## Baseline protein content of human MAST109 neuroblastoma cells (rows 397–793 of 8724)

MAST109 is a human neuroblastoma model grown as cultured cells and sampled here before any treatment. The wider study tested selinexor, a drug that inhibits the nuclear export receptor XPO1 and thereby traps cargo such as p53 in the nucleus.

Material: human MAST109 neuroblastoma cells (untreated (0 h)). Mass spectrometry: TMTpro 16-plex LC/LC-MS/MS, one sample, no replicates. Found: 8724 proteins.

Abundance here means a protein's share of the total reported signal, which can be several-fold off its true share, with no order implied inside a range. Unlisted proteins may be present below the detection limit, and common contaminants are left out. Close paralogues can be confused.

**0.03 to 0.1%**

| symbol | accession | description |
| --- | --- | --- |
| AARS1 | P49588 | Alanine--tRNA ligase, cytoplasmic |
| ACAA2 | P42765 | 3-ketoacyl-CoA thiolase, mitochondrial |
| ACO2 | A2A274 | Aconitate hydratase, mitochondrial |
| ACOT7 | O00154 | Cytosolic acyl coenzyme A thioester hydrolase |
| AFG2A | Q8NB90 | ATPase family gene 2 protein homolog A |
| AHSA1 | O95433 | Activator of 90 kDa heat shock protein ATPase homolog 1 |
| ALDH7A1 | P49419 | Alpha-aminoadipic semialdehyde dehydrogenase |
| ALYREF | Q86V81 | THO complex subunit 4 |
| ARPC2 | O15144 | Actin-related protein 2/3 complex subunit 2 |
| ATIC | P31939 | Bifunctional purine biosynthesis protein ATIC |
| ATP2A2 | P16615 | Sarcoplasmic/endoplasmic reticulum calcium ATPase 2 |
| ATP6V1A | P38606 | V-type proton ATPase catalytic subunit A |
| ATP6V1B2 | P21281 | V-type proton ATPase subunit B, brain isoform |
| B3KXJ0 | B3KXJ0 | Neurofilament light polypeptide |
| B4DHX4 | B4DHX4 | Rab GDP dissociation inhibitor |
| B4DM78 | B4DM78 | cDNA FLJ58199, highly similar to Fragile X mental retardation syndrome-related protein 1 |
| B4DVJ0 | B4DVJ0 | Glucose-6-phosphate isomerase |
| BASP1 | P80723 | Brain acid soluble protein 1 |
| BCLAF1 | Q9NYF8 | Bcl-2-associated transcription factor 1 |
| BLVRA | P53004 | Biliverdin reductase A |
| BSG | P35613 | Basigin |
| BZW2 | Q9Y6E2 | eIF5-mimic protein 1 |
| CAND1 | Q86VP6 | Cullin-associated NEDD8-dissociated protein 1 |
| CANX | P27824 | Calnexin |
| CCAR2 | Q8N163 | Cell cycle and apoptosis regulator protein 2 |
| CCT6A | P40227 | T-complex protein 1 subunit zeta |
| CCT6B | Q92526 | T-complex protein 1 subunit zeta-2 |
| CDC5L | Q99459 | Cell division cycle 5-like protein |
| CIAPIN1 | Q6FI81 | Anamorsin |
| CISD2 | Q8N5K1 | CDGSH iron-sulfur domain-containing protein 2 |
| CKAP4 | Q07065 | Cytoskeleton-associated protein 4 |
| CLTA | P09496 | Clathrin light chain A |
| CNDP2 | Q96KP4 | Cytosolic non-specific dipeptidase |
| CSE1L | P55060 | Exportin-2 |
| DDX21 | Q9NR30 | Nucleolar RNA helicase 2 |
| DDX3X | O00571 | ATP-dependent RNA helicase DDX3X |
| DES | P17661 | Desmin |
| DSTYK | Q6XUX3 | Dual serine/threonine and tyrosine protein kinase |
| DYNC1I1 | O14576 | Cytoplasmic dynein 1 intermediate chain 1 |
| EIF3A | Q14152 | Eukaryotic translation initiation factor 3 subunit A |
| EIF3C | Q99613 | Eukaryotic translation initiation factor 3 subunit C |
| EIF3I | Q13347 | Eukaryotic translation initiation factor 3 subunit I |
| ENO2 | P09104 | Gamma-enolase |
| EPRS1 | P07814 | Bifunctional glutamate/proline--tRNA ligase |
| ESD | P10768 | S-formylglutathione hydrolase |
| ETFB | P38117 | Electron transfer flavoprotein subunit beta |
| FARSB | Q9NSD9 | Phenylalanine--tRNA ligase beta subunit |
| FAU | P62861 | Ubiquitin-like FUBI-ribosomal protein eS30 fusion protein |
| FLNA | P21333 | Filamin-A |
| GDI1 | P31150 | Rab GDP dissociation inhibitor alpha |
| GPI | P06744 | Glucose-6-phosphate isomerase |
| HADH | Q16836 | Hydroxyacyl-coenzyme A dehydrogenase, mitochondrial |
| hCG_2005638 | B4DP52 | HCG2005638, isoform CRA_c |
| HDAC2 | Q92769 | Histone deacetylase 2 |
| HDGF | P51858 | Hepatoma-derived growth factor |
| HDGFL2 | Q7Z4V5 | Hepatoma-derived growth factor-related protein 2 |
| HMGN2 | P05204 | Non-histone chromosomal protein HMG-17 |
| HNRNPD | Q14103 | Heterogeneous nuclear ribonucleoprotein D0 |
| HNRNPH1 | P31943 | Heterogeneous nuclear ribonucleoprotein H |
| HNRNPH2 | P55795 | Heterogeneous nuclear ribonucleoprotein H2 |
| HNRNPR | O43390 | Heterogeneous nuclear ribonucleoprotein R |
| HSD17B10 | Q99714 | 3-hydroxyacyl-CoA dehydrogenase type-2 |
| IDH1 | O75874 | Isocitrate dehydrogenase [NADP] cytoplasmic |
| IMPDH2 | P12268 | Inosine-5'-monophosphate dehydrogenase 2 |
| IPO9 | Q96P70 | Importin-9 |
| ITGB1 | P05556 | Integrin beta-1 |
| KHDRBS2 | Q5VWX1 | KH domain-containing, RNA-binding, signal transduction-associated protein 2 |
| KHSRP | Q92945 | Far upstream element-binding protein 2 |
| KIF5C | O60282 | Kinesin heavy chain isoform 5C |
| LSM2 | Q9Y333 | U6 snRNA-associated Sm-like protein LSm2 |
| MAPRE1 | Q15691 | Microtubule-associated protein RP/EB family member 1 |
| MARCKS | P29966 | Myristoylated alanine-rich C-kinase substrate |
| MARS1 | P56192 | Methionine--tRNA ligase, cytoplasmic |
| MCM6 | Q14566 | DNA replication licensing factor MCM6 |
| MDH1 | P40925 | Malate dehydrogenase, cytoplasmic |
| MSH2 | P43246 | DNA mismatch repair protein Msh2 |
| MSN | P26038 | Moesin |
| NEFL | P07196 | Neurofilament light polypeptide |
| NNT | Q13423 | NAD(P) transhydrogenase, mitochondrial |
| NOVA2 | Q9UNW9 | RNA-binding protein Nova-2 |
| NSF | P46459 | Vesicle-fusing ATPase |
| NUP93 | Q8N1F7 | Nuclear pore complex protein Nup93 |
| PAICS | P22234 | Bifunctional phosphoribosylaminoimidazole carboxylase/phosphoribosylaminoimidazole succinocarboxamide synthetase |
| PCMT1 | P22061 | Protein-L-isoaspartate(D-aspartate) O-methyltransferase |
| PDHB | P11177 | Pyruvate dehydrogenase E1 component subunit beta, mitochondrial |
| PDS5A | Q29RF7 | Sister chromatid cohesion protein PDS5 homolog A |
| PDS5B | Q9NTI5 | Sister chromatid cohesion protein PDS5 homolog B |
| PFDN5 | Q99471 | Prefoldin subunit 5 |
| PPID | Q08752 | Peptidyl-prolyl cis-trans isomerase D |
| PPP1CC | P36873 | Serine/threonine-protein phosphatase PP1-gamma catalytic subunit |
| PPP3CA | Q08209 | Protein phosphatase 3 catalytic subunit alpha |
| PRDX4 | Q13162 | Peroxiredoxin-4 |
| PRKCSH | K7ELL7 | Glucosidase 2 subunit beta |
| PRPH | P41219 | Peripherin |
| PRPS1 | P60891 | Ribose-phosphate pyrophosphokinase 1 |
| PSAT1 | Q9Y617 | Phosphoserine aminotransferase |
| PSMA1 | P25786 | Proteasome subunit alpha type-1 |
| PSMC1 | P62191 | 26S proteasome regulatory subunit 4 |
| PSMC4 | P43686 | 26S proteasome regulatory subunit 6B |
| PSMD13 | Q9UNM6 | 26S proteasome non-ATPase regulatory subunit 13 |
| PSMD2 | Q13200 | 26S proteasome non-ATPase regulatory subunit 2 |
| PTGES3 | Q15185 | Prostaglandin E synthase 3 |
| RAD50 | Q92878 | DNA repair protein RAD50 |
| RCC2 | Q9P258 | Protein RCC2 |
| RPL10 | P27635 | Large ribosomal subunit protein uL16 |
| RPL17 | P18621 | Large ribosomal subunit protein uL22 |
| RPL23A | P62750 | Large ribosomal subunit protein uL23 |
| RPL27A | P46776 | Large ribosomal subunit protein uL15 |
| RPL31 | P62899 | Large ribosomal subunit protein eL31 |
| RPL37 | P61927 | Large ribosomal subunit protein eL37 |
| RPL8 | P62917 | Large ribosomal subunit protein uL2 |
| RPL9 | P32969 | Large ribosomal subunit protein uL6 |
| RPN1 | P04843 | Dolichyl-diphosphooligosaccharide--protein glycosyltransferase subunit 1 |
| RPS24 | P62847 | Small ribosomal subunit protein eS24 |
| RPS4Y1 | P22090 | Small ribosomal subunit protein eS4, Y isoform 1 |
| RPS6 | P62753 | Small ribosomal subunit protein eS6 |
| RRP9 | O43818 | U3 small nucleolar RNA-interacting protein 2 |
| RTN1 | Q16799 | Reticulon-1 |
| RUVBL1 | Q9Y265 | RuvB-like 1 |
| SEC31A | O94979 | Protein transport protein Sec31A |
| SEPTIN2 | Q15019 | Septin-2 |
| SEPTIN7 | Q16181 | Septin-7 |
| SF3B2 | Q13435 | Splicing factor 3B subunit 2 |
| SLC25A3 | Q00325 | Solute carrier family 25 member 3 |
| SMARCA4 | P51532 | SWI/SNF-related matrix-associated actin-dependent regulator of chromatin subfamily A member 4 |
| SNU13 | A0A3B3IUA2 | Ribonucloprotein |
| SRSF9 | Q13242 | Serine/arginine-rich splicing factor 9 |
| SUB1 | P53999 | Activated RNA polymerase II transcriptional coactivator p15 |
| TALDO1 | P37837 | Transaldolase |
| TCEA1 | P23193 | Transcription elongation factor A protein 1 |
| TOP1 | P11387 | DNA topoisomerase 1 |
| TOP2B | Q02880 | DNA topoisomerase 2-beta |
| TSN | Q15631 | Translin |
| TUBB4A | M0QYM7 | Tubulin beta-4A chain |
| U2SURP | O15042 | U2 snRNP-associated SURP motif-containing protein |
| UBE2M | P61081 | NEDD8-conjugating enzyme Ubc12 |
| UBE2M_59070068_290aa | UBE2M_59070068_290aa |  |
| UBE2N | P61088 | Ubiquitin-conjugating enzyme E2 N |
| uc002gyy.3 | uc002gyy.3 | Protein UBBP4 |
| VDAC1 | P21796 | Non-selective voltage-gated ion channel VDAC1 |
| VDAC3 | Q9Y277 | Non-selective voltage-gated ion channel VDAC3 |
| YBX2 | Q9Y2T7 | Y-box-binding protein 2 |

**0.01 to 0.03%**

| gene | protein id | name |
| --- | --- | --- |
| A0A1W2PNV4 | A0A1W2PNV4 | Actin-related protein 2/3 complex subunit 1A |
| ACIN1 | E7EQT4 | Apoptotic chromatin condensation inducer in the nucleus |
| ACSL3 | O95573 | Fatty acid CoA ligase Acsl3 |
| ACTN4 | O43707 | Alpha-actinin-4 |
| ADH5 | P11766 | Alcohol dehydrogenase class-3 |
| ADNP | Q9H2P0 | Activity-dependent neuroprotector homeobox protein |
| AIMP1 | Q12904 | Aminoacyl tRNA synthase complex-interacting multifunctional protein 1 |
| AIMP2 | Q13155 | Aminoacyl tRNA synthase complex-interacting multifunctional protein 2 |
| AK2 | P54819 | Adenylate kinase 2, mitochondrial |
| ANP32E | Q9BTT0 | Acidic leucine-rich nuclear phosphoprotein 32 family member E |
| ANXA5 | P08758 | Annexin A5 |
| ARCN1 | P48444 | Coatomer subunit delta |
| ARF1 | P84077 | ADP-ribosylation factor 1 |
| ARF5 | P84085 | ADP-ribosylation factor 5 |
| ARFIP1 | P53367 | Arfaptin-1 |
| ARHGDIA | P52565 | Rho GDP-dissociation inhibitor 1 |
| ARPC1A | Q92747 | Actin-related protein 2/3 complex subunit 1A |
| ARPC3 | O15145 | Actin-related protein 2/3 complex subunit 3 |
| ARPC4 | P59998 | Actin-related protein 2/3 complex subunit 4 |
| ASS1 | P00966 | Argininosuccinate synthase |
| ATP1A1 | P05023 | Sodium/potassium-transporting ATPase subunit alpha-1 |
| ATP5F1C | P36542 | ATP synthase F(1) complex subunit gamma, mitochondrial |
| ATP5F1D | P30049 | ATP synthase F(1) complex subunit delta, mitochondrial |
| ATXN2L | Q8WWM7 | Ataxin-2-like protein |
| B3KT18 | B3KT18 | Glutamate dehydrogenase |
| B4DGB3 | B4DGB3 | Kinesin light chain |
| B4DMD1 | B4DMD1 | cDNA FLJ53360, highly similar to Heterogeneous nuclear ribonucleoprotein R |
| B4DNA3 | B4DNA3 | Adenylyl cyclase-associated protein |
| B7Z5V0 | B7Z5V0 | cDNA FLJ53647, highly similar to Four and a half LIM domains protein 1 |
| BANF1 | O75531 | Barrier-to-autointegration factor |
| BYSL | Q13895 | Bystin |
| CAB39 | Q9Y376 | Calcium-binding protein 39 |
| CAD | P27708 | Multifunctional protein CAD |
| CALM2 | P0DP24 | Calmodulin-2 |
| CAP1 | Q01518 | Adenylyl cyclase-associated protein 1 |
| CAP2 | P40123 | Adenylyl cyclase-associated protein 2 |
| CASP8AP2 | Q9UKL3 | CASP8-associated protein 2 |
| CBR1 | P16152 | Carbonyl reductase [NADPH] 1 |
| CBX5 | P45973 | Chromobox protein homolog 5 |
| CDK1 | P06493 | Cyclin-dependent kinase 1 |
| CEP170 | Q5SW79 | Centrosomal protein of 170 kDa |
| CHCHD3 | C9JRZ6 | MICOS complex subunit MIC19 |
| CHD4 | Q14839 | Chromodomain-helicase-DNA-binding protein 4 |
| CLASP1 | Q7Z460 | CLIP-associating protein 1 |
| CMBL | Q96DG6 | Carboxymethylenebutenolidase homolog |
| CNOT1 | A5YKK6 | CCR4-NOT transcription complex subunit 1 |
| COPA | P53621 | Coatomer subunit alpha |
| COPG1 | Q9Y678 | Coatomer subunit gamma-1 |
| COPG2 | Q9UBF2 | Coatomer subunit gamma-2 |
| CORO1A | P31146 | Coronin-1A |
| COX6B1 | P14854 | Cytochrome c oxidase subunit 6B1 |
| CSNK1A1 | P48729 | Casein kinase I isoform alpha |
| CTBP1 | Q13363 | C-terminal-binding protein 1 |
| CTBP2 | P56545 | C-terminal-binding protein 2 |
| CTTN | Q14247 | Src substrate cortactin |
| CUL1 | Q13616 | Cullin-1 |
| DBN1 | Q16643 | Drebrin |
| DBNL | Q9UJU6 | Drebrin-like protein |
| DCLK1 | O15075 | Serine/threonine-protein kinase DCLK1 |
| DCLK2 | Q8N568 | Serine/threonine-protein kinase DCLK2 |
| DCTN1 | Q14203 | Dynactin subunit 1 |
| DCTPP1 | Q9H773 | dCTP pyrophosphatase 1 |
| DDX1 | Q92499 | ATP-dependent RNA helicase DDX1 |
| DEK | P35659 | Protein DEK |
| DENR | O43583 | Density-regulated protein |
| DHX30 | Q7L2E3 | ATP-dependent RNA helicase DHX30 |
| DIABLO | Q9NR28 | Diablo IAP-binding mitochondrial protein |
| DKFZp781L0540 | Q7Z3K9 | Uncharacterized protein DKFZp781L0540 |
| DLD | P09622 | Dihydrolipoyl dehydrogenase, mitochondrial |
| DNAJC8 | O75937 | DnaJ homolog subfamily C member 8 |
| DNM1L | D3DUW5 | Dynamin-1-like protein |
| DPYSL4 | O14531 | Dihydropyrimidinase-related protein 4 |
| DTYMK | P23919 | Thymidylate kinase |
| DYNC1LI1 | Q9Y6G9 | Cytoplasmic dynein 1 light intermediate chain 1 |
| E7EVH7 | E7EVH7 | Kinesin light chain |
| EIF2S1 | P05198 | Eukaryotic translation initiation factor 2 subunit 1 |
| EIF2S2 | P20042 | Eukaryotic translation initiation factor 2 subunit 2 |
| EIF3E | P60228 | Eukaryotic translation initiation factor 3 subunit E |
| EIF3H | O15372 | Eukaryotic translation initiation factor 3 subunit H |
| EIF3J | O75822 | Eukaryotic translation initiation factor 3 subunit J |
| EIF3L | Q9Y262 | Eukaryotic translation initiation factor 3 subunit L |
| EIF4G1 | Q04637 | Eukaryotic translation initiation factor 4 gamma 1 |
| ELOB | Q15370 | Elongin-B |
| ELOC | Q15369 | Elongin-C |
| ERP44 | Q9BS26 | Endoplasmic reticulum resident protein 44 |
| ETF1 | P62495 | Eukaryotic peptide chain release factor subunit 1 |
| F8VP03 | F8VP03 | DUF3456 domain-containing protein |
| F8W031 | F8W031 | DUF3456 domain-containing protein |
| FAM98A | Q8NCA5 | Protein FAM98A |
| FHL1 | Q13642 | Four and a half LIM domains protein 1 |
| FTO | Q9C0B1 | Alpha-ketoglutarate-dependent dioxygenase FTO |
| FXR2 | P51116 | RNA-binding protein FXR2 |
| FXR2_7518068_746aa | FXR2_7518068_746aa |  |
| G3BP1 | Q13283 | Ras GTPase-activating protein-binding protein 1 |
| GABARAPL2 | P60520 | Gamma-aminobutyric acid receptor-associated protein-like 2 |
| GLOD4 | Q9HC38 | Glyoxalase domain-containing protein 4 |
| GLUD1 | P00367 | Glutamate dehydrogenase 1, mitochondrial |
| GMPS | P49915 | GMP synthase [glutamine-hydrolyzing] |
| GNAI1 | P63096 | Guanine nucleotide-binding protein G(i) subunit alpha-1 |
| GNAI2 | P04899 | Guanine nucleotide-binding protein G(i) subunit alpha-2 |
| GNAI3 | P08754 | Guanine nucleotide-binding protein G(i) subunit alpha-3 |
| GNAO1 | P09471 | Guanine nucleotide-binding protein G(o) subunit alpha |
| GNB4 | Q9HAV0 | Guanine nucleotide-binding protein subunit beta-4 |
| GOT1 | P17174 | Aspartate aminotransferase, cytoplasmic |
| GPRIN1 | Q7Z2K8 | G protein-regulated inducer of neurite outgrowth 1 |
| GPS1 | Q13098 | COP9 signalosome complex subunit 1 |
| GSS | P48637 | Glutathione synthetase |
| GTF2I | P78347 | General transcription factor II-I |
| HADHB | P55084 | Trifunctional enzyme subunit beta, mitochondrial |
| HARS1 | P12081 | Histidine--tRNA ligase, cytoplasmic |
| HDAC1 | Q13547 | Histone deacetylase 1 |
| HK1 | P19367 | Hexokinase-1 |
| HNRNPDL | O14979 | Heterogeneous nuclear ribonucleoprotein D-like |
| HNRNPF | P52597 | Heterogeneous nuclear ribonucleoprotein F |
| HNRNPH3 | P31942 | Heterogeneous nuclear ribonucleoprotein H3 |
| HNRNPUL2 | Q1KMD3 | Heterogeneous nuclear ribonucleoprotein U-like protein 2 |
| HSP90AA5P | Q58FG0 | Putative heat shock protein HSP 90-alpha A5 |
| ILF2 | Q12905 | Interleukin enhancer-binding factor 2 |
| IPO7 | O95373 | Importin-7 |
| IST1 | P53990 | IST1 homolog |
| ITPR2 | Q14571 | Inositol 1,4,5-trisphosphate-gated calcium channel ITPR2 |
| JPT1 | Q9UK76 | Jupiter microtubule associated homolog 1 |
| KHDRBS3 | O75525 | KH domain-containing, RNA-binding, signal transduction-associated protein 3 |
| KHDRBS3_136469737_470aa | KHDRBS3_136469737_470aa |  |
| KIF5A | Q12840 | Kinesin heavy chain isoform 5A |
| KLC1 | Q07866 | Kinesin light chain 1 |
| KPNA2 | P52292 | Importin subunit alpha-1 |
| KPNA4 | O00629 | Importin subunit alpha-3 |
| KTN1 | Q86UP2 | Kinectin |
| LARS1 | Q9P2J5 | Leucine--tRNA ligase, cytoplasmic |
| LETM1 | O95202 | Mitochondrial proton/calcium exchanger protein |
| LONP1 | P36776 | Lon protease homolog, mitochondrial |
| M0QYT0 | M0QYT0 | RRM domain-containing protein |
| MAGED2 | Q9UNF1 | Melanoma-associated antigen D2 |
| MAP2K2 | P36507 | Dual specificity mitogen-activated protein kinase kinase 2 |
| MAP2K6 | P52564 | Dual specificity mitogen-activated protein kinase kinase 6 |
| MAP4 | E7EVA0 | Microtubule-associated protein |
| MAP4K4 | O95819 | Mitogen-activated protein kinase kinase kinase kinase 4 |
| MARCKSL1 | P49006 | MARCKS-related protein |
| MAT2B | Q9NZL9 | Methionine adenosyltransferase 2 subunit beta |
| MDN1 | Q9NU22 | Midasin |
| MINK1 | Q8N4C8 | Misshapen-like kinase 1 |
| MSH6 | P52701 | DNA mismatch repair protein Msh6 |
| MTA1 | Q13330 | Metastasis-associated protein MTA1 |
| MTA2 | O94776 | Metastasis-associated protein MTA2 |
| MTCH2 | Q9Y6C9 | Mitochondrial carrier homolog 2 |
| MTHFD1L | B7ZM99 | Formyltetrahydrofolate synthetase |
| MYH14 | Q7Z406 | Myosin-14 |
| NAA15 | Q9BXJ9 | N-alpha-acetyltransferase 15, NatA auxiliary subunit |
| NAMPT | P43490 | Nicotinamide phosphoribosyltransferase |
| NAP1L4 | A0A2U9QGI0 | NAP1L4/NUTM1D fusion protein |
| NARS1 | O43776 | Asparagine--tRNA ligase, cytoplasmic |
| NDUFA2 | O43678 | NADH dehydrogenase [ubiquinone] 1 alpha subcomplex subunit 2 |
| NDUFA4 | O00483 | Cytochrome c oxidase subunit NDUFA4 |
| NDUFAB1 | O14561 | Acyl carrier protein, mitochondrial |
| NEFH | P12036 | Neurofilament heavy polypeptide |
| NSDHL | Q15738 | Sterol-4-alpha-carboxylate 3-dehydrogenase, decarboxylating |
| NSFL1C | Q9UNZ2 | NSFL1 cofactor p47 |
| NSUN2 | Q08J23 | RNA cytosine C(5)-methyltransferase NSUN2 |
| PAK2 | Q13177 | Serine/threonine-protein kinase PAK 2 |
| PBK | Q96KB5 | Lymphokine-activated killer T-cell-originated protein kinase |
| PCBP2 | Q15366 | Poly(rC)-binding protein 2 |
| PCBP3 | P57721 | Poly(rC)-binding protein 3 |
| PDCD6IP | Q8WUM4 | Programmed cell death 6-interacting protein |
| PDIA4 | P13667 | Protein disulfide-isomerase A4 |
| PFDN1 | O60925 | Prefoldin subunit 1 |
| PGD | P52209 | 6-phosphogluconate dehydrogenase, decarboxylating |
| PHF6 | Q8IWS0 | PHD finger protein 6 |
| PHYHIPL | Q96FC7 | Phytanoyl-CoA hydroxylase-interacting protein-like |
| POLDIP3 | Q9BY77 | Polymerase delta-interacting protein 3 |
| PPA2 | Q9H2U2 | Inorganic pyrophosphatase 2, mitochondrial |
| PPM1G | O15355 | Protein phosphatase 1G |
| PPP2CA | P67775 | Serine/threonine-protein phosphatase 2A catalytic subunit alpha isoform |
| PPP2CB | P62714 | Serine/threonine-protein phosphatase 2A catalytic subunit beta isoform |
| PRPF3 | O43395 | U4/U6 small nuclear ribonucleoprotein Prp3 |
| PRPF40A | O75400 | Pre-mRNA-processing factor 40 homolog A |
| PRPF6 | O94906 | Pre-mRNA-processing factor 6 |
| PRPF8 | Q6P2Q9 | Pre-mRNA-processing-splicing factor 8 |
| PRPS2 | P11908 | Ribose-phosphate pyrophosphokinase 2 |
| PSMA4 | P25789 | Proteasome subunit alpha type-4 |
| PSMB7 | Q99436 | Proteasome subunit beta type-7 |
| PSMC6 | P62333 | 26S proteasome regulatory subunit 10B |
| PSMD14 | O00487 | 26S proteasome non-ATPase regulatory subunit 14 |
| PSMD6 | Q15008 | 26S proteasome non-ATPase regulatory subunit 6 |
| PUF60 | Q9UHX1 | Poly(U)-binding-splicing factor PUF60 |
| PYGB | P11216 | Glycogen phosphorylase, brain form |
| RAB10 | P61026 | Ras-related protein Rab-10 |
| RAB6A | P20340 | Ras-related protein Rab-6A |
| RALY | Q9UKM9 | RNA-binding protein Raly |
| RBM12 | Q9NTZ6 | RNA-binding protein 12 |
| RBM25 | P49756 | RNA-binding protein 25 |
| RECQL | P46063 | ATP-dependent DNA helicase Q1 |
| RFC4 | P35249 | Replication factor C subunit 4 |
| RNH1 | P13489 | Ribonuclease inhibitor |
| RPL10A | P62906 | Large ribosomal subunit protein uL1 |
| RPL18 | Q07020 | Large ribosomal subunit protein eL18 |
| RPL18A | Q02543 | Large ribosomal subunit protein eL20 |
| RPL24 | P83731 | Large ribosomal subunit protein eL24 |
| RPL29 | P47914 | Large ribosomal subunit protein eL29 |
| RPL38 | P63173 | Large ribosomal subunit protein eL38 |
| RPS15A | P62244 | Small ribosomal subunit protein uS8 |
| RPS8 | P62241 | Small ribosomal subunit protein eS8 |
| RRM1 | P23921 | Ribonucleoside-diphosphate reductase large subunit |
| RRP12 | Q5JTH9 | RRP12-like protein |
| RSF1 | Q96T23 | Remodeling and spacing factor 1 |
| RTCB | Q9Y3I0 | RNA-splicing ligase RtcB homolog |
| RTN3 | O95197 | Reticulon-3 |
| RUFY3 | Q7L099 | Protein RUFY3 |
| SARS1 | P49591 | Serine--tRNA ligase, cytoplasmic |
| SART3 | Q15020 | Spliceosome associated factor 3, U4/U6 recycling protein |
| SEC11A | P67812 | Signal peptidase complex catalytic subunit SEC11A |
| SELENOH | Q8IZQ5 | Selenoprotein H |
| SEPTIN11 | Q9NVA2 | Septin-11 |
| SF3A1 | Q15459 | Splicing factor 3A subunit 1 |
| SF3B1 | O75533 | Splicing factor 3B subunit 1 |
| SF3B3 | Q15393 | Splicing factor 3B subunit 3 |
| SLIRP | Q9GZT3 | SRA stem-loop-interacting RNA-binding protein, mitochondrial |
| SMARCA1 | P28370 | SWI/SNF-related matrix-associated actin-dependent regulator of chromatin subfamily A member 1 |
| SMC2 | O95347 | Structural maintenance of chromosomes protein 2 |
| SMC3 | Q9UQE7 | Structural maintenance of chromosomes protein 3 |
| SNRNP40 | Q96DI7 | U5 small nuclear ribonucleoprotein 40 kDa protein |
| SPTBN1 | Q01082 | Spectrin beta chain, non-erythrocytic 1 |
| SPTBN2 | O15020 | Spectrin beta chain, non-erythrocytic 2 |
| SRI | P30626 | Sorcin |
| SRP14 | P37108 | Signal recognition particle 14 kDa protein |
| SRRT | Q9BXP5 | Serrate RNA effector molecule homolog |
| SRSF10 | O75494 | Serine/arginine-rich splicing factor 10 |
| SSB | P05455 | Lupus La protein |
| STAU1 | O95793 | Double-stranded RNA-binding protein Staufen homolog 1 |
| STMN4 | Q9H169 | Stathmin-4 |
| STRBP | Q96SI9 | Spermatid perinuclear RNA-binding protein |
| SUCLA2 | Q9P2R7 | Succinate--CoA ligase [ADP-forming] subunit beta, mitochondrial |
| TAF15 | Q92804 | TATA-binding protein-associated factor 2N |
| Tag-143 | Tag-143 | customer FKBP |
| TAGLN3 | Q9UI15 | Transgelin-3 |
| TARS1 | P26639 | Threonine--tRNA ligase 1, cytoplasmic |
| TCERG1 | O14776 | Transcription elongation regulator 1 |
| TLN1 | Q9Y490 | Talin-1 |
| TMEM43 | Q9BTV4 | Transmembrane protein 43 |
| TMX1 | Q9H3N1 | Thioredoxin-related transmembrane protein 1 |
| TNIK | Q9UKE5 | TRAF2 and NCK-interacting protein kinase |
| TPR | P12270 | Nucleoprotein TPR |
| TXNDC5 | Q8NBS9 | Thioredoxin domain-containing protein 5 |
| UMPS | P11172 | Uridine 5'-monophosphate synthase |
| UQCRC2 | P22695 | Cytochrome b-c1 complex subunit 2, mitochondrial |
| USP11 | P51784 | Ubiquitin carboxyl-terminal hydrolase 11 |
| USP14 | P54578 | Ubiquitin carboxyl-terminal hydrolase 14 |
| USP5 | P45974 | Ubiquitin carboxyl-terminal hydrolase 5 |
| VIM | P08670 | Vimentin |
| VPS4B | O75351 | Vacuolar protein sorting-associated protein 4B |
| WDR82 | Q6UXN9 | WD repeat-containing protein 82 |
| XPO1 | O14980 | Exportin-1 |
| XRCC1 | P18887 | DNA repair protein XRCC1 |
| XRCC5 | P13010 | X-ray repair cross-complementing protein 5 |
| ZC3H18 | Q86VM9 | Zinc finger CCCH domain-containing protein 18 |